hcs1 Hydroxymethylglutaryl-CoA synthase in Schizosaccharomyces pombe

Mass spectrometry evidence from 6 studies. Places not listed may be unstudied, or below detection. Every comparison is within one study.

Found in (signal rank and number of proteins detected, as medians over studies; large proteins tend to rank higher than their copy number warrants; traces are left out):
• cultured cells — rank 190 of 1800 (4 studies, 140 to 210)

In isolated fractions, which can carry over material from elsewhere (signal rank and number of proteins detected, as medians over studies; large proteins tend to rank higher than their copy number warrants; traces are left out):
• cultured cells, culture medium — rank 450 of 2800 (1 study)

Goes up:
• culture medium of Schizosaccharomyces pombe cells grown in defined synthetic medium for 12 h; phosphate starvation for 12 h vs phosphate-replete medium: 5.6× (n=3)

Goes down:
• Schizosaccharomyces pombe whole-cell lysates; phosphate-free medium for 24 h vs before starvation: 1.6×